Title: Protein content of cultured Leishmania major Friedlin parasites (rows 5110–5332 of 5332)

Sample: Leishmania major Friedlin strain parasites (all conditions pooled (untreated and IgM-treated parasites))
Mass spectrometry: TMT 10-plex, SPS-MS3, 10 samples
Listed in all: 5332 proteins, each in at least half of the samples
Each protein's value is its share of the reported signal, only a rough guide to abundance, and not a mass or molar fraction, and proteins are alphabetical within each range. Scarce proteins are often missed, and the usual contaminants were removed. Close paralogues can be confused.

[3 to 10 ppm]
Symbol,Protein name
LmjF.25.2180,"vacuolar protein sorting-associated protein 33, putative"
LmjF.30.0600,"STE/STE11 serine/threonine-protein kinase, putative"
LmjF.35.3000,"hypothetical protein, conserved"
LmjF.36.1460,"hypothetical protein, conserved"

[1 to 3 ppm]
Gene,Description
LmjF.01.0130,"hypothetical protein, conserved"
LmjF.01.0250,"Right handed beta helix region, putative"
LmjF.01.0680,"hypothetical protein, unknown function"
LmjF.01.0810,"calcium/potassium channel (CAKC), putative"
LmjF.02.0350,"hypothetical protein, conserved"
LmjF.05.0170,"basal body component, putative"
LmjF.05.0630,"kinesin, putative"
LmjF.05.0700,"hypothetical protein, conserved"
LmjF.05.0710,"CYC2-like cyclin, putative"
LmjF.05.1010,methyltransferase-like protein
LmjF.06.0685,"hypothetical protein, conserved"
LmjF.06.0810,"hypothetical protein, unknown function"
LmjF.06.1030,"kinesin, putative"
LmjF.07.0330,"Protein of unknown function (DUF3735)/Abscisic acid G-protein coupled receptor, putative"
LmjF.07.0610,"hypothetical protein, conserved"
LmjF.07.0780,"chaperone protein DnaJ, putative"
LmjF.07.0820,"hypothetical protein, unknown function"
LmjF.08.0140,"DNA repair protein, putative"
LmjF.08.0160,"hypothetical protein, conserved"
LmjF.08.0480,"hypothetical protein, conserved"
LmjF.08.0970,"Protein of unknown function (DUF2453), putative"
LmjF.09.0345,"hypothetical protein, conserved"
LmjF.09.0360,"DNA photolyase, putative"
LmjF.09.0620,"hypothetical protein, conserved"
LmjF.09.1130,"mitochondrial import inner membrane translocase subunit TIM17, putative"
LmjF.10.0880,"hypothetical protein, conserved"
LmjF.10.1227,kinetoplastid kinetochore protein 20
LmjF.11.0360,"Optic atrophy 3 protein (OPA3), putative"
LmjF.11.0530,"hypothetical protein, conserved"
LmjF.11.0610,"conserved protein, unknown function"
LmjF.11.0920,"Short C-terminal domain/PUB domain containing protein, putative"
LmjF.12.0290,"hypothetical protein, unknown function"
LmjF.12.0310,"hypothetical protein, conserved"
LmjF.13.0400,"Sister chromatid cohesion C-terminus, putative"
LmjF.14.0390,"hypothetical protein, conserved"
LmjF.14.0760,guanine nucleotide-binding protein-like protein
LmjF.15.0100,"Flavin-binding monooxygenase-like, putative"
LmjF.15.0160,"zinc finger (CCCH type) protein, putative"
LmjF.15.0210,"hypothetical protein, conserved"
LmjF.15.0560,"hypothetical protein, conserved"
LmjF.15.0910,"hypothetical protein, conserved"
LmjF.15.0940,"Nucleus and spindle associated protein 2, putative"
LmjF.15.1280,"hypothetical protein, conserved"
LmjF.16.0280,"inositol 1,4,5-trisphosphate receptor, putative"
LmjF.16.0640,"RNA recognition motif. (a.k.a. RRM, RBD, or RNP domain), putative"
LmjF.16.0790,chitinase
LmjF.16.1050,"Protein of unknown function (DUF3184), putative"
LmjF.16.1630,"Putative snoRNA binding domain containing protein, putative"
LmjF.17.0430,"hypothetical protein, conserved"
LmjF.17.0450,"hypothetical protein, conserved"
LmjF.17.0750,"EF-hand domain pair, putative"
LmjF.18.0480,"uracil-DNA-glycosylase, putative"
LmjF.18.0970,"hypothetical protein, conserved"
LmjF.19.0530,"hypothetical protein, conserved"
LmjF.19.1070,"Diacylglycerol kinase catalytic domain containing protein, putative"
LmjF.19.1170,"hypothetical protein, unknown function"
LmjF.19.1370,"hypothetical protein, conserved"
LmjF.20.0590,"hypothetical protein, conserved"
LmjF.20.0790,"tubulin-tyrosine ligase, putative"
LmjF.20.1080,WD40 repeat-containing protein
LmjF.20.1100,MORN repeat-containing protein
LmjF.20.1240,"Raptor N-terminal CASPase like domain containing protein, putative"
LmjF.20.1365,"pumillio protein 9, putative"
LmjF.20.1390,"hypothetical protein, conserved"
LmjF.20.1510,"hypothetical protein, conserved"
LmjF.21.0230,"actin-like protein, putative"
LmjF.21.0300,"hypothetical protein, conserved"
LmjF.21.0370,"Rtr1/RPAP2 family, putative"
LmjF.21.1190,"DNA repair and recombination helicase protein PIF6, putative"
LmjF.21.1630,calcineurin b subunit
LmjF.22.0280,"hypothetical protein, conserved"
LmjF.22.0490,"glycogen synthase kinase-3 alpha, putative"
LmjF.22.0660,glucoamylase-like protein
LmjF.22.0840,5a2rel-related protein
LmjF.22.0920,"hypothetical protein, conserved"
LmjF.22.1230,"hypothetical protein, conserved"
LmjF.23.1340,"hypothetical protein, conserved"
LmjF.23.1610,"hypothetical protein, conserved"
LmjF.24.0170,"hypothetical protein, conserved"
LmjF.24.0680,myo-inositol/proton symporter (MIT)
LmjF.25.0140,"DNA-directed RNA polymerase I subunit, putative"
LmjF.25.0300,"MJ0570-related uncharacterized domain containing protein, putative"
LmjF.25.0350,"Protein of unknown function (DUF1308), putative"
LmjF.25.0380,"hypothetical protein, conserved"
LmjF.25.0560,"hypothetical protein, conserved"
LmjF.25.0700,"hypothetical protein, conserved"
LmjF.25.1015,"protein transport protein Sec61 gamma subunit, putative"
LmjF.25.1200,modification methylase-like protein
LmjF.25.1800,"hypothetical protein, conserved"
LmjF.26.0005,"Lsm7p protein, putative"
LmjF.26.0400,"2OG-Fe(II) oxygenase superfamily, putative"
LmjF.26.1340,"DNA ligase k alpha, putative"
LmjF.26.1840,"hypothetical protein, conserved"
LmjF.26.2040,"PQ loop repeat, putative"
LmjF.26.2080,"hypothetical protein, conserved"
LmjF.26.2180,"hypothetical protein, conserved"
LmjF.26.2430,"Lys-63-specific deubiquitinase BRCC36, putative"
LmjF.27.1140,"hypothetical protein, conserved"
LmjF.27.1180,"protein phosphatase 2C, putative"
LmjF.27.1500,"hypothetical protein, conserved"
LmjF.27.1790,"hypothetical protein, conserved"
LmjF.27.1830,"GTP binding protein, putative"
LmjF.27.1890,"endo/exonuclease Mre11, putative"
LmjF.28.0300,"hypothetical protein, conserved"
LmjF.28.1000,"hypothetical protein, conserved"
LmjF.28.1070,"hypothetical protein, conserved"
LmjF.28.1580,phosphonopyruvate decarboxylase-like protein
LmjF.28.1690,sulfate transporter-like protein
LmjF.28.1850,"C-terminal motor kinesin, putative"
LmjF.28.2000,protein lipid droplet kinase (LDK)
LmjF.28.2050,"AMP-binding enzyme/Ankyrin repeats (3 copies), putative"
LmjF.28.2830,"hypothetical protein, conserved"
LmjF.29.0130,"hypothetical protein, conserved"
LmjF.29.0190,"hypothetical protein, conserved"
LmjF.29.0300,"hypothetical protein, conserved"
LmjF.29.0790,"hypothetical protein, conserved"
LmjF.29.0890,"Eukaryotic protein of unknown function (DUF914), putative"
LmjF.29.1920,"hypothetical protein, unknown function"
LmjF.29.1980,"hypothetical protein, conserved"
LmjF.30.0980,autophagy protein 5
LmjF.30.1220,"hypothetical protein, unknown function"
LmjF.30.1280,"vacuolar assembly protein vps41, putative"
LmjF.30.1530,"hypothetical protein, conserved"
LmjF.30.1950,"hypothetical protein, unknown function"
LmjF.30.2300,"hypothetical protein, conserved"
LmjF.31.0070,helicase-like protein
LmjF.31.1180,"hypothetical protein, unknown function"
LmjF.31.1240,"hypothetical protein, conserved"
LmjF.31.1940,"transcription like protein nupm1, putative"
LmjF.32.0030,"hypothetical protein, unknown function"
LmjF.32.0240,"hypothetical protein, conserved"
LmjF.32.0990,"WD domain, G-beta repeat, putative"
LmjF.32.1410,"Putative cyclase, putative"
LmjF.32.1560,"Translation initiation factor eIF3 subunit 135, putative"
LmjF.32.1890,"hypothetical protein, conserved"
LmjF.32.2840,"prefoldin subunit, putative"
LmjF.32.3110,"Serine hydrolase (FSH1)/50S ribosome-binding GTPase/GTPase of unknown function C-terminal, putative"
LmjF.32.3480,"hypothetical protein, conserved"
LmjF.32.3630,"hypothetical protein, conserved"
LmjF.32.3730,"Transmembrane protein 18, putative"
LmjF.33.1100,"CW-type Zinc Finger, putative"
LmjF.33.2660,"hypothetical protein, conserved"
LmjF.33.2760,"hypothetical protein, conserved"
LmjF.33.2980,"hypothetical protein, conserved"
LmjF.33.3140,"hypothetical protein, conserved"
LmjF.34.0180,"hypothetical protein, conserved"
LmjF.34.0880,"hypothetical protein, conserved"
LmjF.34.2550,"hypothetical protein, unknown function"
LmjF.34.3240,"hypothetical protein, conserved"
LmjF.34.3490,"Tetratricopeptide repeat, putative"
LmjF.34.3630,"hypothetical protein, conserved"
LmjF.34.3760,"actin-like protein, putative"
LmjF.35.0880,"hypothetical protein, conserved"
LmjF.35.0920,"hypothetical protein, conserved"
LmjF.35.1320,"hypothetical protein, conserved"
LmjF.35.1620,"Concanavalin A-like lectin/glucanases superfamily, putative"
LmjF.35.1630,"hypothetical protein, conserved"
LmjF.35.1770,"hypothetical protein, conserved"
LmjF.35.1860,"CMGC/DYRK protein kinase, putative"
LmjF.35.2240,"hypothetical protein, conserved"
LmjF.35.2360,"Eukaryotic protein of unknown function (DUF1764), putative"
LmjF.35.2370,"hypothetical protein, conserved"
LmjF.35.2530,"hypothetical protein, conserved"
LmjF.35.3120,"hypothetical protein, conserved"
LmjF.35.3190,"Histidine phosphatase superfamily (branch 1), putative"
LmjF.35.4910,"DNA replication licensing factor MCM9, putative"
LmjF.35.5380,"hypothetical protein, conserved"
LmjF.36.1770,"hypothetical protein, conserved"
LmjF.36.2090,"hypothetical protein, conserved"
LmjF.36.2800,"hypothetical protein, conserved"
LmjF.36.2820,"hypothetical protein, conserved"
LmjF.36.4050,"TatD related DNase, putative"
LmjF.36.4320,predicted C2 domain protein
LmjF.36.4670,"hypothetical protein, conserved"
LmjF.36.4840,Leucine-rich repeat domain containing protein
LmjF.36.4970,"DnaJ domain containing protein, putative"
LmjF.36.5370,"tyrosine specific protein phosphatase, putative"
LmjF.36.5760,"Rab3 GTPase-activating protein regulatory subunit N-terminus, putative"
LmjF.36.5790,"leucine-rich repeat protein (LRRP), putative"
LmjF.36.5830,"Nitroreductase family, putative"

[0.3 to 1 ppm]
Symbol,Name
LmjF.01.0450,"nicotinamidase, putative"
LmjF.01.0530,"long-chain-fatty-acid-CoA ligase, putative"
LmjF.01.0660,"hypothetical protein, conserved"
LmjF.02.0630,gamma-glutamyl phosphate reductase-like protein
LmjF.03.0560,hypothetical protein
LmjF.05.0220,dual specificity phosphatase-like protein
LmjF.05.0790,"Mitochondrial glycoprotein, putative"
LmjF.06.0970,"Domain of unknown function (DUF3883), putative"
LmjF.08.0910,"Beta-lactamase superfamily domain containing protein, putative"
LmjF.12.1110,"DnaJ domain containing protein, putative"
LmjF.15.0360,"RNA pseudouridylate synthase, putative"
LmjF.16.0620,"hypothetical protein, unknown function"
LmjF.16.1110,"Polyketide cyclase / dehydrase and lipid transport, putative"
LmjF.16.1210,"hypothetical protein, conserved"
LmjF.16.1520,"hypothetical protein, conserved"
LmjF.18.1230,"SET domain containing protein, putative"
LmjF.22.1310,"hypothetical protein, conserved"
LmjF.23.0280,"Zinc finger, C3HC4 type (RING finger), putative"
LmjF.23.0580,"hypothetical protein, conserved"
LmjF.24.0230,"CAMK/CAMKL family protein kinase, putative"
LmjF.25.0180,"hypothetical protein, conserved"
LmjF.27.0240,kinetoplast-associated protein-like protein
LmjF.27.1880,"hypothetical protein, conserved"
LmjF.28.0760,"DNA repair protein, putative"
LmjF.28.2190,"hypothetical protein, conserved"
LmjF.29.2670,"Serine/threonine-protein kinase NEK6, putative"
LmjF.30.0490,"hypothetical protein, conserved"
LmjF.30.1340,"hypothetical protein, conserved"
LmjF.30.1370,"PSP1 C-terminal conserved region, putative"
LmjF.30.2710,"hypothetical protein, conserved"
LmjF.31.2950,mutt/nudix family protein-like protein
LmjF.32.2240,"methionyl-tRNA formyltransferase, putative"
LmjF.33.2490,"recombinase rad51, putative"
LmjF.34.3340,"hypothetical protein, conserved"
LmjF.35.0570,"hypothetical protein, conserved"
LmjF.35.0710,"Endonuclease/Exonuclease/phosphatase family, putative"
LmjF.35.1750,dynein-associated roadblock protein-like protein
LmjF.35.2790,"hypothetical protein, conserved"
LmjF.35.3350,"Tetrapyrrole (Corrin/Porphyrin) Methylases, putative"